Proteins co-immunoprecipitating with HA-tagged ALR from natively lysed human HEK293 cells

ALR (gene GFER) is a FAD-dependent sulfhydryl oxidase of the mitochondrial intermembrane space. It reoxidises the import receptor CHCHD4 (MIA40) in the disulfide relay that folds and traps cysteine-rich proteins in that compartment. HA-tagged ALR was overexpressed in inducible HEK293 Flp-In T-REx cells, the cells were lysed under native conditions, and anti-HA immunoprecipitates were compared with those from mock cells lacking a tagged protein.

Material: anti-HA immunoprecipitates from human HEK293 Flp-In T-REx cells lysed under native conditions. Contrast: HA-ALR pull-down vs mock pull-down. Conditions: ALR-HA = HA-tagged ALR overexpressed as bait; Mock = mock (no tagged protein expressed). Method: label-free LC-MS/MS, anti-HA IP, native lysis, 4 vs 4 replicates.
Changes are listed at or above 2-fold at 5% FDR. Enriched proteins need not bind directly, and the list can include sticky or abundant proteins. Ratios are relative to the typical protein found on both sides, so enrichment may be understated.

Of 347 proteins tested, 23 were enriched.

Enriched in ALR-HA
{"Gene": "GFER", "Protein": "FAD-linked sulfhydryl oxidase ALR", "Fold change": "180×", "Same direction in": "4/4", "q": 0.01}
{"Gene": "TIMM50", "Protein": "Mitochondrial import inner membrane translocase subunit TIM50", "Fold change": "28×", "Same direction in": "4/4", "q": 0.02}

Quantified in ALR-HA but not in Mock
{"Gene": "CHCHD4", "Name": "Mitochondrial intermembrane space import and assembly protein 40", "Replicates detected": "4/4"}
{"Gene": "AK2", "Name": "Adenylate kinase 2, mitochondrial", "Replicates detected": "4/4"}
{"Gene": "MICU2", "Name": "Calcium uptake protein 2, mitochondrial", "Replicates detected": "4/4"}
{"Gene": "RPL22", "Name": "Large ribosomal subunit protein eL22", "Replicates detected": "4/4"}
{"Gene": "COA7", "Name": "Cytochrome c oxidase assembly factor 7", "Replicates detected": "4/4"}
{"Gene": "VDAC2", "Name": "Non-selective voltage-gated ion channel VDAC2", "Replicates detected": "4/4"}
{"Gene": "MTCH2", "Name": "Mitochondrial carrier homolog 2", "Replicates detected": "4/4"}
{"Gene": "PGAM5", "Name": "Serine/threonine-protein phosphatase PGAM5, mitochondrial", "Replicates detected": "4/4"}
{"Gene": "MICU1", "Name": "Calcium uptake protein 1, mitochondrial", "Replicates detected": "4/4"}
{"Gene": "VDAC3", "Name": "Non-selective voltage-gated ion channel VDAC3", "Replicates detected": "4/4"}
{"Gene": "NDUFA8", "Name": "NADH dehydrogenase [ubiquinone] 1 alpha subcomplex subunit 8", "Replicates detected": "4/4"}
{"Gene": "GPD2", "Name": "Glycerol-3-phosphate dehydrogenase, mitochondrial", "Replicates detected": "4/4"}
{"Gene": "SCO2", "Name": "Protein SCO2 homolog, mitochondrial", "Replicates detected": "4/4"}
{"Gene": "HCCS", "Name": "Holocytochrome c-type synthase", "Replicates detected": "4/4"}
{"Gene": "PFKP", "Name": "ATP-dependent 6-phosphofructokinase, platelet type", "Replicates detected": "4/4"}
{"Gene": "RPL13A", "Name": "Large ribosomal subunit protein uL13", "Replicates detected": "4/4"}
{"Gene": "PMPCB", "Name": "Mitochondrial-processing peptidase subunit beta", "Replicates detected": "4/4"}
{"Gene": "ACOT7", "Name": "Cytosolic acyl coenzyme A thioester hydrolase", "Replicates detected": "4/4"}
{"Gene": "BUB3", "Name": "Mitotic checkpoint protein BUB3", "Replicates detected": "4/4"}
{"Gene": "SLC25A6/SLC25A4", "Name": "ADP/ATP translocase 3", "Replicates detected": "4/4"}
{"Gene": "CKMT1A", "Name": "Creatine kinase U-type, mitochondrial", "Replicates detected": "4/4"}

Apart from the bait itself, CHCHD4, ALR's direct redox partner in the relay, is detected only with the bait, and TIMM50 is strongly enriched. Many of the other enriched proteins reside in or face the intermembrane space, including AK2, TIMM50, COA7, SCO2, NDUFA8, MICU1 and MICU2, which fits co-purification of relay substrates or intermediates. A few cytosolic proteins, such as RPL22 and BUB3, are also enriched and may be non-specific.